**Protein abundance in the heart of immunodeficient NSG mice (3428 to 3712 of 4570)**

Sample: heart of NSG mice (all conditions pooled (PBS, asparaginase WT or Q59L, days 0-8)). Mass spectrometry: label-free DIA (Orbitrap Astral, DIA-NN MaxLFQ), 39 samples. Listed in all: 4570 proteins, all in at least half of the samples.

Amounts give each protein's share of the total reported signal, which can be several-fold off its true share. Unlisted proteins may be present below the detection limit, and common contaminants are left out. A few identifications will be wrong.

26S proteasome non-ATPase regulatory subunit 10 (Psmd10): 9.9 ppm; Phosphatidylinositol 3-kinase regulatory subunit alpha (Pik3r1): 9.9 ppm; GTPase-activating protein and VPS9 domain-containing protein 1 (Gapvd1): 9.9 ppm; LEM domain-containing protein 2 (Lemd2): 9.9 ppm; Isopentenyl-diphosphate Delta-isomerase 1 (Idi1): 9.9 ppm; Leucine-rich repeat-containing protein 57 (Lrrc57): 9.9 ppm; ADP-ribose glycohydrolase OARD1 (Oard1): 9.8 ppm; Ribonuclease P protein subunit p30 (Rpp30): 9.8 ppm; MICOS complex subunit Mic25 (Chchd6): 9.8 ppm; Oxysterol-binding protein-related protein 11 (Osbpl11): 9.8 ppm; Splicing regulator ARVCF (Arvcf): 9.8 ppm; Serum paraoxonase/arylesterase 2 (Pon2): 9.8 ppm; Phostensin (Ppp1r18): 9.8 ppm; Surfeit locus protein 1 (Surf1): 9.8 ppm; DNA-directed RNA polymerases I, II, and III subunit RPABC5 (Polr2l): 9.8 ppm; Sec1 family domain-containing protein 2 (Scfd2): 9.8 ppm; Mannan-binding lectin serine protease 2 (Masp2): 9.8 ppm.
Prostaglandin reductase 1 (Ptgr1): 9.8 ppm; Transforming protein RhoA (Rhoa): 9.8 ppm; Treacle protein (Tcof1): 9.8 ppm; Zinc finger and BTB domain-containing protein 20 (Zbtb20): 9.8 ppm; Huntingtin (Htt): 9.7 ppm; EGF domain-specific O-linked N-acetylglucosamine transferase (Eogt): 9.7 ppm; Nucleoporin Nup43 (Nup43): 9.7 ppm; Lactadherin (Mfge8): 9.7 ppm; Nucleoporin Nup37 (Nup37): 9.7 ppm; Splicing factor 3B subunit 6 (Sf3b6): 9.7 ppm; Protein Niban 1 (Niban1): 9.7 ppm; Choline transporter-like protein 2 (Slc44a2): 9.7 ppm; Dr1-associated corepressor (Drap1): 9.7 ppm; Tryptophan--tRNA ligase, mitochondrial (Wars2): 9.7 ppm; WW domain-binding protein 11 (Wbp11): 9.7 ppm; Transformer-2 protein homolog alpha (Tra2a): 9.7 ppm; V-type proton ATPase subunit H (Atp6v1h): 9.7 ppm.
FYVE, RhoGEF and PH domain-containing protein 5 (Fgd5): 9.7 ppm; ATP-dependent RNA helicase DHX29 (Dhx29): 9.6 ppm; Tyrosine-protein phosphatase non-receptor type 1 (Ptpn1): 9.6 ppm; COMM domain-containing protein 10 (Commd10): 9.6 ppm; Signal transducer and activator of transcription 1 (Stat1): 9.6 ppm; Apolipoprotein B-100 (Apob): 9.6 ppm; Endoplasmic reticulum transmembrane helix translocase (Atp13a1): 9.6 ppm; Zinc finger CCCH domain-containing protein 4 (Zc3h4): 9.6 ppm; SURP and G-patch domain-containing protein 1 (Sugp1): 9.6 ppm; Selenide, water dikinase 2 (Sephs2): 9.6 ppm; Tubulin-specific chaperone C (Tbcc): 9.5 ppm; Interferon-induced transmembrane protein 3 (Ifitm3): 9.5 ppm; Rap1 GTPase-activating protein 2 (Rap1gap2): 9.5 ppm; GRB10-interacting GYF protein 2 (Gigyf2): 9.5 ppm; Adipocyte enhancer-binding protein 1 (Aebp1): 9.5 ppm; 45 kDa calcium-binding protein (Sdf4): 9.5 ppm; Translocation protein SEC63 homolog (Sec63): 9.5 ppm.
DNA-directed RNA polymerase II subunit RPB3 (Polr2c): 9.5 ppm; Serum paraoxonase/arylesterase 1 (Pon1): 9.5 ppm; Serine/threonine-protein kinase TAO1 (Taok1): 9.5 ppm; Exocyst complex component 8 (Exoc8): 9.5 ppm; Ras GTPase-activating protein 3 (Rasa3): 9.5 ppm; ARF GTPase-activating protein GIT1 (Git1): 9.5 ppm; Protein mono-ADP-ribosyltransferase PARP12 (Parp12): 9.5 ppm; Alpha-1,3/1,6-mannosyltransferase ALG2 (Alg2): 9.5 ppm; Protein phosphatase 1G (Ppm1g): 9.5 ppm; Arf-GAP with Rho-GAP domain, ANK repeat and PH domain-containing protein 3 (Arap3): 9.4 ppm; Prolyl endopeptidase-like (Prepl): 9.4 ppm; Peptidyl-prolyl cis-trans isomerase-like 3 (Ppil3): 9.4 ppm; ATP-binding cassette sub-family B member 6 (Abcb6): 9.4 ppm; Polypyrimidine tract-binding protein 3 (Ptbp3): 9.4 ppm; Molybdenum cofactor biosynthesis protein 1 (Mocs1): 9.3 ppm; Kinesin-like protein KIF1B (Kif1b): 9.3 ppm; AP-2 complex subunit sigma (Ap2s1): 9.3 ppm.
Proteasome subunit beta type-9 (Psmb9): 9.3 ppm; Peptide chain release factor 1, mitochondrial (Mtrf1): 9.3 ppm; Nuclear pore complex protein Nup214 (Nup214): 9.3 ppm; TRAF-type zinc finger domain-containing protein 1 (Trafd1): 9.3 ppm; Induced myeloid leukemia cell differentiation protein Mcl-1 homolog (Mcl1): 9.3 ppm; Protein Noxp20 (Fam114a1): 9.3 ppm; Crooked neck-like protein 1 (Crnkl1): 9.3 ppm; Misshapen-like kinase 1 (Mink1): 9.3 ppm; Putative glutathione-specific gamma-glutamylcyclotransferase 2 (Chac2): 9.3 ppm; Metastasis-associated protein MTA2 (Mta2): 9.3 ppm; Axin interactor, dorsalization-associated protein (Aida): 9.3 ppm; NudC domain-containing protein 3 (Nudcd3): 9.3 ppm; G kinase-anchoring protein 1 (Gkap1): 9.2 ppm; Beta-arrestin-1 (Arrb1): 9.2 ppm; DENN domain-containing protein 10 (Dennd10): 9.2 ppm; Mitochondrial ubiquitin ligase activator of NFKB 1 (Mul1): 9.2 ppm; 5'-AMP-activated protein kinase subunit beta-2 (Prkab2): 9.2 ppm.
CAAX prenyl protease 1 homolog (Zmpste24): 9.2 ppm; Septin-10 (Septin10): 9.2 ppm; Methyltransferase HEMK2 (Hemk2): 9.1 ppm; Glutamine amidotransferase-like class 1 domain-containing protein 1 (Gatd1): 9.1 ppm; Protein O-glucosyltransferase 1 (Poglut1): 9.1 ppm; SAFB-like transcription modulator (Sltm): 9.1 ppm; Anoctamin-10 (Ano10): 9.1 ppm; Bifunctional methylenetetrahydrofolate dehydrogenase/cyclohydrolase 2, mitochondrial (Mthfd2l): 9.1 ppm; Lipase maturation factor 1 (Lmf1): 9.1 ppm; V-type proton ATPase subunit S1 (Atp6ap1): 9.1 ppm; Xaa-Pro aminopeptidase 3 (Xpnpep3): 9.1 ppm; Translation initiation factor eIF2B subunit delta (Eif2b4): 9.1 ppm; DNA-directed RNA polymerase II subunit RPB2 (Polr2b): 9.1 ppm; Retinoblastoma-binding protein 5 (Rbbp5): 9.1 ppm; Valine--tRNA ligase, mitochondrial (Vars2): 9.1 ppm; Phosphatidylinositol 4,5-bisphosphate 5-phosphatase A (Inpp5j): 9.1 ppm; Transmembrane emp24 domain-containing protein 5 (Tmed5): 9.1 ppm.
Rho guanine nucleotide exchange factor 17 (Arhgef17): 9.1 ppm; Lys-63-specific deubiquitinase BRCC36 (Brcc3): 9 ppm; DnaJ homolog subfamily C member 2 (Dnajc2): 9 ppm; Ubiquitin-like-conjugating enzyme ATG3 (Atg3): 9 ppm; Tubulin gamma-1 chain (Tubg1): 9 ppm; TLE family member 5 (Tle5): 9 ppm; Guanylate cyclase soluble subunit alpha-1 (Gucy1a1): 9 ppm; Pleckstrin homology domain-containing family A member 2 (Plekha2): 9 ppm; Lysosomal acid lipase/cholesteryl ester hydrolase (Lipa): 9 ppm; MARCKS-related protein (Marcksl1): 9 ppm; Tetratricopeptide repeat protein 7B (Ttc7b): 9 ppm; Luc7-like protein 3 (Luc7l3): 9 ppm; BCL2/adenovirus E1B 19 kDa protein-interacting protein 3-like (Bnip3l): 9 ppm; Allograft inflammatory factor 1 (Aif1): 9 ppm; 5'-deoxynucleotidase HDDC2 (Hddc2): 9 ppm; Pre-mRNA-splicing factor ISY1 homolog (Isy1): 9 ppm; Tyrosine-protein kinase SYK (Syk): 9 ppm.
Protein RUFY3 (Rufy3): 9 ppm; Perilipin-2 (Plin2): 9 ppm; Serine/threonine-protein kinase Nek7 (Nek7): 9 ppm; Protein disulfide-isomerase A5 (Pdia5): 9 ppm; Transmembrane protein 33 (Tmem33): 8.9 ppm; Neurabin-2 (Ppp1r9b): 8.9 ppm; RAB11-binding protein RELCH (Relch): 8.9 ppm; AP-3 complex subunit delta-1 (Ap3d1): 8.9 ppm; Lysosomal acid phosphatase (Acp2): 8.9 ppm; Malonyl-CoA-acyl carrier protein transacylase, mitochondrial (Mcat): 8.9 ppm; Glutaredoxin-2, mitochondrial (Glrx2): 8.9 ppm; Mitochondrial fission factor (Mff): 8.9 ppm; Cytosolic endo-beta-N-acetylglucosaminidase (Engase): 8.9 ppm; FK506-binding protein 15 (Fkbp15): 8.9 ppm; Mineralization regulator ANKH (Ankh): 8.9 ppm; Vesicle-associated membrane protein 2 (Vamp2): 8.9 ppm; Dual specificity calcium/calmodulin-dependent 3',5'-cyclic nucleotide phosphodiesterase 1A (Pde1a): 8.8 ppm.
Casein kinase I isoform delta (Csnk1d): 8.8 ppm; RNA-binding protein Ro60 (RO60): 8.8 ppm; 5'-AMP-activated protein kinase subunit gamma-2 (Prkag2): 8.8 ppm; Glycerate kinase (Glyctk): 8.8 ppm; Constitutive coactivator of PPAR-gamma-like protein 2 (Fam120c): 8.8 ppm; Ubiquitin-associated protein 1 (Ubap1): 8.8 ppm; Multiple inositol polyphosphate phosphatase 1 (Minpp1): 8.8 ppm; Guanosine-3',5'-bis(diphosphate) 3'-pyrophosphohydrolase MESH1 (Hddc3): 8.8 ppm; Diacylglycerol kinase zeta (Dgkz): 8.8 ppm; Kinase (Itpkb): 8.8 ppm; Alpha-protein kinase 2 (Alpk2): 8.8 ppm; RNA polymerase II-associated protein 3 (Rpap3): 8.8 ppm; Retinoid-inducible serine carboxypeptidase (Scpep1): 8.8 ppm; Pseudouridylate synthase 1 homolog (Pus1): 8.8 ppm; Mutated in colorectal cancers (Mcc): 8.8 ppm; Tubulin-specific chaperone cofactor E-like protein (Tbcel): 8.8 ppm; Diphthine methyltransferase (Dph7): 8.7 ppm.
FAS-associated factor 2 (Faf2): 8.7 ppm; Small integral membrane protein 12 (Smim12): 8.7 ppm; UAP56-interacting factor (Fyttd1): 8.7 ppm; UDP-glucuronosyltransferase 1A6 (Ugt1a6): 8.7 ppm; DDB1- and CUL4-associated factor 5 (Dcaf5): 8.7 ppm; Shootin-1 (Shtn1): 8.7 ppm; Vacuolar protein sorting-associated protein 37B (Vps37b): 8.7 ppm; Neprilysin (Mme): 8.7 ppm; Solute carrier family 2, facilitated glucose transporter member 3 (Slc2a3): 8.7 ppm; Proteasome assembly chaperone 2 (Psmg2): 8.7 ppm; STAM-binding protein (Stambp): 8.7 ppm; Pleckstrin homology domain-containing family F member 2 (Plekhf2): 8.7 ppm; Secreted frizzled-related protein 1 (Sfrp1): 8.7 ppm; Wolframin (Wfs1): 8.6 ppm; Adhesion G protein-coupled receptor L2 (Adgrl2): 8.6 ppm; Protein PRRC2B (Prrc2b): 8.6 ppm; Tectonin beta-propeller repeat-containing protein 1 (Tecpr1): 8.6 ppm.
RAC-alpha serine/threonine-protein kinase (Akt1): 8.6 ppm; Vacuolar protein sorting-associated protein 11 homolog (Vps11): 8.6 ppm; Heterogeneous nuclear ribonucleoprotein L-like (Hnrnpll): 8.6 ppm; Anoctamin-6 (Ano6): 8.6 ppm; Transmembrane emp24 domain-containing protein 7 (Tmed7): 8.6 ppm; Ubiquitin-conjugating enzyme E2 Z (Ube2z): 8.6 ppm; Phosphatase and actin regulator 4 (Phactr4): 8.6 ppm; Nuclease EXOG, mitochondrial (Exog): 8.6 ppm; COMM domain-containing protein 9 (Commd9): 8.6 ppm; BRO1 domain-containing protein BROX (Brox): 8.6 ppm; Arf-GAP with SH3 domain, ANK repeat and PH domain-containing protein 1 (Asap1): 8.6 ppm; N-alpha-acetyltransferase 20 (Naa20): 8.6 ppm; Importin subunit alpha-7 (Kpna6): 8.5 ppm; Mitochondrial ornithine transporter 1 (Slc25a15): 8.5 ppm; Guanylate-binding protein 6 (Gbp6): 8.5 ppm; Cytochrome b5 type B (Cyb5b): 8.5 ppm; Phosphatidylinositol 4-kinase type 2-alpha (Pi4k2a): 8.5 ppm.
CUGBP Elav-like family member 1 (Celf1): 8.5 ppm; Suppressor of IKBKE 1 (Sike1): 8.5 ppm; Sucrase-isomaltase, intestinal (Mgam): 8.5 ppm; Golgi integral membrane protein 4 (Golim4): 8.5 ppm; PRKC apoptosis WT1 regulator protein (Pawr): 8.5 ppm; Adenylate kinase isoenzyme 5 (Ak5): 8.5 ppm; Alpha-L-iduronidase (Idua): 8.5 ppm; Nck-associated protein 1 (Nckap1): 8.4 ppm; Integrin beta-3 (Itgb3): 8.4 ppm; TP53-binding protein 1 (Tp53bp1): 8.4 ppm; Cytokine receptor-like factor 3 (Crlf3): 8.4 ppm; Transcription factor BTF3 homolog 4 (Btf3l4): 8.4 ppm; Heat shock 70 kDa protein 14 (Hspa14): 8.4 ppm; rRNA methyltransferase 3, mitochondrial (Mrm3): 8.4 ppm; Protein pelota homolog (Pelo): 8.4 ppm; Myb-binding protein 1A (Mybbp1a): 8.4 ppm; Nuclear receptor-binding protein 2 (Nrbp2): 8.3 ppm.
Uncharacterized protein C4orf54 homolog (E0CYV9): 8.3 ppm; WAS/WASL-interacting protein family member 1 (Wipf1): 8.3 ppm; Small ribosomal subunit protein uS7 (Rps5): 8.3 ppm; Epsilon-sarcoglycan (Sgce): 8.3 ppm; Cell division cycle and apoptosis regulator protein 1 (Ccar1): 8.3 ppm; Ribosome quality control complex subunit NEMF (Nemf): 8.3 ppm; Angiopoietin-related protein 2 (Angptl2): 8.3 ppm; Pantothenate kinase 1 (Pank1): 8.3 ppm; ATP-dependent RNA helicase DDX50 (Ddx50): 8.2 ppm; Ral GTPase-activating protein subunit beta (Ralgapb): 8.2 ppm; Stromal interaction molecule 1 (Stim1): 8.2 ppm; E3 ubiquitin-protein ligase TRIM47 (Trim47): 8.2 ppm; CD2 antigen cytoplasmic tail-binding protein 2 (Cd2bp2): 8.2 ppm; Autophagy-related protein 9A (Atg9a): 8.2 ppm; Nicotinamide/nicotinic acid mononucleotide adenylyltransferase 1 (Nmnat1): 8.2 ppm; Lipoyl amidotransferase LIPT1, mitochondrial (Lipt1): 8.2 ppm; Pentatricopeptide repeat-containing protein 2, mitochondrial (Ptcd2): 8.2 ppm.
ABC-type organic anion transporter ABCA8B (Abca8b): 8.2 ppm; N-acetylglucosamine-6-phosphate deacetylase (Amdhd2): 8.2 ppm; Syntaxin-17 (Stx17): 8.2 ppm; La-related protein 4 (Larp4): 8.2 ppm; Ceramide transfer protein (Cert1): 8.2 ppm; Protein O-glucosyltransferase 2 (Poglut2): 8.2 ppm; Protein FMC1 homolog (Fmc1): 8.2 ppm; Telomerase protein component 1 (Tep1): 8.2 ppm; Serine dehydratase-like (Sdsl): 8.2 ppm; Alpha/beta-tubulin-N-acetyltransferase 9 (Nat9): 8.2 ppm; 6-phosphofructo-2-kinase/fructose-2,6-bisphosphatase 1 (Pfkfb1): 8.2 ppm; A-kinase anchor protein 6 (Akap6): 8.1 ppm; U8 snoRNA-decapping enzyme (Nudt16): 8.1 ppm; SAM and SH3 domain-containing protein 1 (Sash1): 8.1 ppm; Acyl-CoA-binding domain-containing protein 5 (Acbd5): 8.1 ppm; O-phosphoseryl-tRNA(Sec) selenium transferase (Sepsecs): 8.1 ppm; Leucine-rich repeat-containing protein 2 (Lrrc2): 8.1 ppm.
E3 ubiquitin-protein ligase RNF213 (Rnf213): 8.1 ppm; Vacuolar protein sorting-associated protein 45 (Vps45): 8.1 ppm; RNA-binding protein 26 (Rbm26): 8.1 ppm; Solute carrier family 2, facilitated glucose transporter member 1 (Slc2a1): 8.1 ppm; Cathepsin E (Ctse): 8.1 ppm; Casein kinase I isoform epsilon (Csnk1e): 8.1 ppm; Protein ARK2N (Ark2n): 8.1 ppm; Golgin subfamily A member 1 (Golga1): 8.1 ppm; Protein N-terminal asparagine amidohydrolase (Ntan1): 8.1 ppm; MAP kinase-interacting serine/threonine-protein kinase 1 (Mknk1): 8 ppm; Mechanosensitive cation channel TMEM63B (Tmem63b): 8 ppm; Survival of motor neuron-related-splicing factor 30 (Smndc1): 8 ppm; CGG triplet repeat-binding protein 1 (Cggbp1): 8 ppm; Guanine nucleotide exchange protein SMCR8 (Smcr8): 8 ppm; NHL repeat-containing protein 3 (Nhlrc3): 8 ppm; Sodium-coupled neutral amino acid transporter 3 (Slc38a3): 8 ppm; Protein Hikeshi (Hikeshi): 8 ppm.
Cell surface hyaluronidase (Cemip2): 8 ppm; Dynamin-3 (Dnm3): 8 ppm; Macrophage-capping protein (Capg): 8 ppm; Uncharacterized aarF domain-containing protein kinase 5 (Adck5): 8 ppm; Ankyrin repeat and SAM domain-containing protein 1A (Anks1a): 8 ppm; DENN domain-containing protein 4C (Dennd4c): 7.9 ppm; pre-mRNA 3' end processing protein WDR33 (Wdr33): 7.9 ppm; Fibulin-2 (Fbln2): 7.9 ppm; Latent-transforming growth factor beta-binding protein 2 (Ltbp2): 7.9 ppm; Mitoguardin 2 (Miga2): 7.9 ppm; Protein piccolo (Pclo): 7.9 ppm; 5'-nucleotidase domain containing 2 (Nt5dc2): 7.9 ppm; Aspartoacylase (Aspa): 7.9 ppm; Transcription factor EB (Tfeb): 7.9 ppm; Pleckstrin homology-like domain family B member 2 (Phldb2): 7.9 ppm; Coagulation factor XIII B chain (F13b): 7.9 ppm; Thioredoxin reductase 3 (Txnrd3): 7.9 ppm.
Neurocalcin-delta (Ncald): 7.9 ppm; Caskin-2 (Caskin2): 7.9 ppm; Tight junction-associated protein 1 (Tjap1): 7.9 ppm; Queuine tRNA-ribosyltransferase accessory subunit 2 (Qtrt2): 7.9 ppm; Protein LSM14 homolog B (Lsm14b): 7.9 ppm; THO complex subunit 6 homolog (Thoc6): 7.9 ppm; Enhancer of mRNA-decapping protein 3 (Edc3): 7.9 ppm; Transmembrane protein 160 (Tmem160): 7.9 ppm; Charged multivesicular body protein 7 (Chmp7): 7.9 ppm; Nuclear distribution protein nudE homolog 1 (Nde1): 7.8 ppm; Protein TMED8 (Tmed8): 7.8 ppm; Multidrug resistance-associated protein 1 (Abcc1): 7.8 ppm; Coiled-coil domain-containing protein 12 (Ccdc12): 7.8 ppm.